== S-adenosyl methionine synthetase (TGGT1_240690), Toxoplasma gondii ==

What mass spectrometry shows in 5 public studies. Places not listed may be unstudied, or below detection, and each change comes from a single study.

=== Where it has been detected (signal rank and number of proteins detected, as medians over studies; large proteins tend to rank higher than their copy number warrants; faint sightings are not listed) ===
• tachyzoites | rank 920 of 4400 (3 studies, 580 to 1100)
• cultured cells | rank 1300 of 2600 (1 study)

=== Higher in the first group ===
• cultured human cells; Toxoplasma gondii infection vs uninfected: quantified only in infected (n=6)

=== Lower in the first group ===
• Toxoplasma gondii GT1 tachyzoites purified from infected human foreskin fibroblast cultures; iron depletion (deferoxamine) vs control: 2.2× (n=3)